CEACAM6 (Cell adhesion molecule CEACAM6), Homo sapiens [P40199]

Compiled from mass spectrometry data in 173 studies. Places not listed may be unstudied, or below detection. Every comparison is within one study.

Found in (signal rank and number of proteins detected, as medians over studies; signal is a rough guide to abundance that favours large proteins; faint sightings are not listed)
vertebra bone marrow; rank 32 of 5400 (1 study)
pelvis bone marrow; rank 49 of 5500 (1 study)
pelvis; rank 93 of 5400 (1 study)
metastatic pancreatic ductal adenocarcinoma tumor; rank 130 of 7000 (1 study)
skull bone marrow; rank 100 of 4300 (1 study)
vertebra; rank 160 of 5700 (1 study)
vertebral bone marrow; rank 68 of 760 (1 study)
blood neutrophils; rank 150 of 3500 (10 studies, middle half 88 to 210)
bile duct; rank 280 of 4600 (1 study)
lung alveoli; rank 180 of 1700 (1 study)
feces (microbial community with Homo sapiens); rank 110 of 500 (4 studies, 55 to 890)
lung adenocarcinoma; rank 350 of 4800 (2 studies, 280 to 420)
liver metastasis; rank 460 of 7000 (1 study)
pancreatic tumor epithelium; rank 340 of 3200 (1 study)
AGS cells; rank 440 of 5300 (3 studies, 360 to 5200)
white blood cells; rank 290 of 2100 (2 studies, 230 to 350)
HPAC cells; rank 510 of 6100 (1 study)
stool microbiome (microbial community with Homo sapiens); rank 190 of 720 (1 study)
skull; rank 480 of 4200 (2 studies, 260 to 690)
bronchoalveolar lavage fluid (Homo sapiens with Severe acute respiratory syndrome coronavirus 2); rank 210 of 720 (1 study)
stool; rank 150 of 370 (1 study)
lung; rank 630 of 5300 (4 studies, 250 to 1800)
sputum; rank 380 of 1800 (3 studies, 75 to 380)
epithelium overlying fibroblastic foci; rank 480 of 2500 (1 study)
OE19 cells; rank 540 of 3200 (1 study)
AsPC-1 cells; rank 500 of 2500 (1 study)
pancreatic cancer cell lines; rank 600 of 3500 (1 study)
pancreatic ductal adenocarcinoma xenograft (Homo sapiens with Mus musculus); rank 540 of 2800 (1 study)
HPAF-II cells; rank 640 of 3400 (2 studies, 540 to 740)
ABC-1 cells; rank 690 of 3300 (1 study)
esophageal epithelium; rank 620 of 2500 (1 study)
spleen; rank 730 of 3200 (1 study)
urine; rank 580 of 2000 (7 studies, 330 to 1400)
lung tumor; rank 930 of 5100 (4 studies, 280 to 1700)
A549 cells (Homo sapiens with Severe acute respiratory syndrome coronavirus 2); rank 750 of 3200 (2 studies, 660 to 840)
leukocytes; rank 420 of 880 (1 study)
feces; rank 350 of 610 (1 study)
organotypic epidermis; rank 1200 of 6700 (1 study)
wound fluid; rank 400 of 750 (1 study)
thrombus; rank 610 of 1800 (2 studies, 480 to 740)
neutrophils; rank 800 of 2900 (5 studies, 240 to 1100)
A549-ACE2 cells (Homo sapiens with Severe acute respiratory syndrome coronavirus 2); rank 1000 of 4800 (1 study)
A549-ACE2 cells; rank 1100 of 4300 (1 study)
rectal cancer; rank 1000 of 4000 (1 study)
A549-ACE2 cells (Homo sapiens with Severe acute respiratory syndrome-related coronavirus); rank 1100 of 4800 (1 study)
municipal wastewater influent (microbial community with Homo sapiens); rank 1600 of 9000 (1 study)
pancreatic stroma; rank 760 of 2000 (1 study)
honeycomb cyst airway; rank 1000 of 3500 (1 study)
tear fluid; rank 990 of 3000 (3 studies, 900 to 1100)
fibroblastic foci; rank 690 of 1300 (1 study)
pancreatic tumor; rank 1400 of 5100 (4 studies, 720 to 5800)
lung airway cells; rank 780 of 1500 (1 study)
bronchoalveolar lavage fluid; rank 870 of 1800 (5 studies, 240 to 970)
colorectal tumor; rank 1500 of 5100 (4 studies, 740 to 2000)
mature scar; rank 790 of 1400 (1 study)
SUIT-2.028 cells; rank 890 of 1700 (1 study)
A549 cells; rank 1800 of 6900 (10 studies, middle half 1200 to 3800)
BT-474 cells; rank 2300 of 8000 (2 studies, 980 to 3500)
HPNE cells; rank 1800 of 4900 (1 study)
dental plaque (microbial community with Homo sapiens); rank 1300 of 2500 (1 study)
low-density neutrophils; rank 1500 of 3200 (1 study)
colorectal adenoma; rank 2000 of 5200 (2 studies, 1800 to 2100)
intestinal organoid monolayers (Homo sapiens with microbial community); rank 2300 of 6300 (1 study)
H441 cells; rank 2500 of 7700 (2 studies, 940 to 4100)
colon; rank 1500 of 2600 (2 studies, 240 to 2700)
TT cells; rank 2700 of 8100 (1 study)
LS180 cells; rank 3300 of 11000 (1 study)
exocrine pancreas parenchyma; rank 1600 of 2500 (1 study)
pancreas; rank 2600 of 6200 (1 study)
GP2d cells; rank 2600 of 6200 (1 study)
uterine fluid; rank 1700 of 2400 (1 study)
mammary xenograft tumor (Homo sapiens with Mus musculus); rank 3100 of 8300 (1 study)
craniopharyngioma; rank 2500 of 5300 (1 study)
A549-hACE2 cells (Homo sapiens with Severe acute respiratory syndrome coronavirus 2); rank 3000 of 6700 (1 study)
A549-hACE2 cells; rank 3000 of 6700 (1 study)
blood; rank 2200 of 3400 (1 study)
intestinal epithelial cell monolayers; rank 2800 of 5500 (1 study)
peripheral blood AML blasts; rank 2900 of 5500 (1 study)
enteroids; rank 3100 of 6300 (1 study)
bronchial epithelial cells (Homo sapiens with Severe acute respiratory syndrome-related coronavirus); rank 2900 of 5400 (1 study)
OCI-AML2 cells; rank 2900 of 5200 (2 studies, 2300 to 3500)
MCF7 cells; rank 3100 of 5600 (4 studies, 840 to 5300)
A549 cells (Homo sapiens with Influenza B virus); rank 3000 of 5300 (1 study)
liver sinusoidal endothelial cells; rank 3400 of 6800 (1 study)
hepatocytes; rank 3000 of 5100 (1 study)
jejunal enteroids; rank 3500 of 6700 (1 study)
oral squamous cell carcinoma; rank 3000 of 4600 (1 study)
bronchial epithelial cells; rank 3400 of 5500 (1 study)
A549 cells (Homo sapiens with Influenza A virus); rank 4400 of 8800 (2 studies, 4200 to 4600)
bronchial epithelial cells (Homo sapiens with Severe acute respiratory syndrome coronavirus 2); rank 3500 of 5400 (1 study)
melanoma; rank 3800 of 6100 (2 studies, 2600 to 4900)
HT-29 cells; rank 4700 of 9400 (2 studies, 3400 to 5900)
skin organoid epidermis; rank 4100 of 7100 (1 study)
peripheral blood leukemia cells; rank 3700 of 5600 (2 studies, 3500 to 3900)
colorectal cancer organoids; rank 3900 of 6200 (1 study)
breast; rank 4000 of 5900 (1 study)
peripheral blood mononuclear cells; rank 4300 of 6300 (3 studies, 1800 to 4300)
Calu-3 cells; rank 4700 of 7400 (1 study)
SU.86.86 cells; rank 4900 of 7900 (1 study)
transplanted colon organoids; rank 4600 of 6700 (1 study)
Calu-3 cells (Homo sapiens with Severe acute respiratory syndrome coronavirus 2); rank 4900 of 7500 (2 studies, 4600 to 5200)
colon organoids; rank 5100 of 7400 (1 study)
HaCaT cells; rank 5700 of 9000 (2 studies, 5500 to 5900)

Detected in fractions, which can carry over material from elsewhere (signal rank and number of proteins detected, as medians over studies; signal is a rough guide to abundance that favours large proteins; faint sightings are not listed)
A549 cells, late endosomes (Homo sapiens with Influenza A virus); rank 160 of 7200 (1 study)
bronchial epithelial cells, mucus; rank 230 of 4000 (1 study)
wastewater, soluble fraction (Homo sapiens with Sus scrofa with Gallus gallus with Bos taurus with Rattus norvegicus with Mus musculus); rank 91 of 620 (1 study)
nasal epithelial cells, mucus; rank 230 of 4000 (1 study)
pancreatic cancer cell lines, cell surface; rank 230 of 3600 (1 study)
A549 cells, early endosomes (Homo sapiens with Influenza A virus); rank 420 of 7400 (1 study)
HL-60 cells, SMA-resistant membranes; rank 200 of 1400 (1 study)
lung, extracellular vesicles; rank 240 of 1800 (1 study)
pancreatic cancer cell lines, culture medium; rank 300 of 1800 (1 study)
pancreatic cancer cell lines, nucleus; rank 440 of 2800 (1 study)
MHCC97L cells, culture medium; rank 280 of 1100 (1 study)
AsPC-1 cells, culture medium; rank 380 of 1300 (1 study)
Caco-2 cells, extracellular vesicles; rank 470 of 1700 (1 study)

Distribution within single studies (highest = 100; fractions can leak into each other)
stomach cancer cell lines 100, pancreas cancer cell lines 12, autonomic ganglia cancer cell lines 7, upper aerodigestive tract cancer cell lines 5, down to pleura cancer cell lines 2
ABC-1 cells 100, RERF-LC-KJ cells 12
HCC1954 cells 100, MCF7 cells 32, HCC1937 cells 17, HCC1569 cells 12, down to HCC70 cells 9
HCC1419 cells 100, MCF7 cells 9, HCC38 cells 9, BT-20 cells 8, down to MDA-MB-157 cells 7
Kupffer cells 100, hepatocytes 13, liver sinusoidal endothelial cells 7
TT cells 100, SU.86.86 cells 19
lung alveoli 100, fibroblastic foci 20, mature scar 14
pelvis 100, vertebra 51, skull 36
HPAC cells 100, AsPC-1 cells 5, SW1990 cells 2
NCI-H1437 cells culture medium 100

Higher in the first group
human A549 lung adenocarcinoma cells expressing ACE2 and H2B-mRFP, infected with SARS-CoV-2 | MDM2 knockout vs non-targeting control, both infected with SARS-CoV-2 | 1.8× (n=4)
human A549 lung adenocarcinoma cells pre-treated with interferon alpha | RTCB knockout vs non-targeting control, both pre-treated with interferon alpha | 1.7× (n=4)
human A549 lung adenocarcinoma cells | bleomycin (60 ug/mL, 72 h) vs DMSO control | 1.8× (n=5)
extracellular vesicles isolated from human amniotic fluid | term vs second trimester gestation | 2.7× (n=6)
surgically resected breast tissue from patients with triple-negative breast cancer | triple-negative breast tumor vs matched adjacent non-tumor tissue | 16× (n=9)
primary normal human bronchial epithelial cells (NHBE) grown in culture | SARS-CoV infection vs mock, both vehicle-treated | 1.6× (n=6)
human BT-474 breast cancer cells | trastuzumab-resistant vs parental | 2.9×
formalin-fixed paraffin-embedded tissue from colorectal cancer patients | primary colorectal cancer tumour vs normal colon tissue | quantified only in primary tumour (n=16)
colon tissue from colorectal cancer patients | colorectal cancer tumor vs adjacent normal tissue | 5.2× (n=45)
differentiated epithelial cells of human colon organoids grown in vitro vs stem cells of human colon organoids grown in vitro | differentiated cells vs stem cells | 2.3× (n=3)
colorectal carcinoma tissue vs colorectal adenoma tissue | colorectal cancer vs adenoma | 4.7× (n=30)
human jejunal enteroids derived from adult stem cells | basal-out suspension culture vs Matrigel culture, both in differentiation medium for 6 days | 9.2× (n=4)
formalin-fixed paraffin-embedded non-small cell lung cancer tissue | lung adenocarcinoma vs squamous cell carcinoma | 5.9× (n=14)
formalin-fixed paraffin-embedded pancreas tissue from people | pancreatic ductal adenocarcinoma vs normal | quantified only in ductal adenocarcinoma (n=9)
laser-microdissected cells from formalin-fixed prostate tissue of a patient with signet ring cell carcinoma | signet ring carcinoma cells vs non-cancerous epithelial cells | 100× (n=3)
skin biopsies of human volunteers | skin incision vs contralateral non-incised skin | 3.5× (n=21)
sonicate fluid from arthroplasty components removed at revision surgery from people | periprosthetic joint infection vs non-infectious arthroplasty failure | 5.8× (n=24)
tissue-engineered human veins | reconditioning with whole blood vs decellularized | 5.9× (n=15)

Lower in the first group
primary normal human bronchial epithelial cells (NHBE) grown in culture | DZNep vs vehicle, SARS-CoV infected | 1.6× (n=6)
human HCCLM3 hepatocellular carcinoma cells | TGFB1 (10 ng/mL, 48 h) vs untreated | 1.7× (n=3)
human HL-60 clone 15 cells | sodium butyrate plus IL-5 (5 days) vs undifferentiated | 1.6× (n=4)
fresh-frozen tumour tissue from patients with liver or bile duct cancers | hepatocellular carcinoma vs intrahepatic cholangiocarcinoma on normal liver | 3.2× (n=6)
formalin-fixed paraffin-embedded liver tissue from patients with hepatocellular carcinoma | lymphocyte-rich hepatocellular carcinoma vs adjacent normal tissue | 1.8× (n=13)
early-stage non-small cell lung cancer tumours | squamous cell carcinoma vs adenocarcinoma | 2× (n=32)
early-stage non-small cell lung cancer tumours | large cell neuroendocrine carcinoma vs adenocarcinoma | 1.8× (n=10)
sputum of adults and adolescents | primary ciliary dyskinesia vs cystic fibrosis before therapy | 1.7× (n=29)
urine of people in living kidney transplantation | recipients 4 weeks after transplantation vs donors before transplantation | 1.6× (n=23)

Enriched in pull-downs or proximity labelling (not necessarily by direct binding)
human L3.6pl pancreatic cancer cells | 3D spheroids (tumor-initiating cell enriched) vs 2D culture | 1.7× (n=2)
streptavidin pull-downs of newly synthesized extracellular matrix proteins from human NCI-H358 lung carcinoma cell tumoroids | Ac4GalNAz-labelled pull-down vs vehicle (DMSO) pull-down | quantified only in tumoroid Ac4GalNAz (n=4)
biotinylated peptide pull-downs from human OE19 cell lysate | FGFR2 PRM peptide pull-down vs scrambled peptide pull-down | quantified only in FGFR2 PRM (n=3, technical repeats)
NeutrAvidin pull-downs from polarized human T84 cell monolayers on transwell inserts | basolateral biotinylated pull-down vs non-biotinylated background | 6.8× (n=4)

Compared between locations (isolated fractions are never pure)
Homo sapiens A549 cells | late vs early endosomes, infected without amphotericin B | 3.6× higher (n=3)
laser-capture microdissected formalin-fixed lung tissue from humans | epithelium overlying fibroblastic foci vs IPF alveoli | 3.6× higher (n=11)
Homo sapiens | fibroblastic focus vs adjacent alveoli | 4.5× lower (n=6)
laser-capture microdissected formalin-fixed lung tissue from humans | fibroblastic foci vs IPF alveoli | quantified only in IPF alveoli (n=12)
laser-microdissected formalin-fixed paraffin-embedded lung sections from people with idiopathic pulmonary fibrosis | blood vessels vs alveoli | 6.2× lower (n=3)
Homo sapiens | ductal organoids vs exocrine tissue | quantified only in Ductal organoids (n=2)
Homo sapiens | stroma vs tumor epithelium | 4.5× lower (n=15)
Homo sapiens | PC3 vs 22RV1 cells, both vehicle controls in full medium | quantified only in 22RV1 control (n=2)
Homo sapiens | skull vs pelvis | 2.7× lower (n=15)